Title: Efna5 (EPH-related receptor tyrosine kinase ligand 7), Rattus norvegicus

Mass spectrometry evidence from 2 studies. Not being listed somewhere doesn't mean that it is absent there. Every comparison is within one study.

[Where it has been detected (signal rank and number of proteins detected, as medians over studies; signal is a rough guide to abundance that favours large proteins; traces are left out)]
- urine  #660 of 1900 (1 study)

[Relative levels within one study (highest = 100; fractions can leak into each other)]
- fractions of INS-1E cells: nucleus 100, whole 10, membranes 8, cytoplasm 4

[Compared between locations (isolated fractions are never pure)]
- nucleus vs total lysate — Rattus norvegicus INS-1E cells — 9.5x higher (n=3)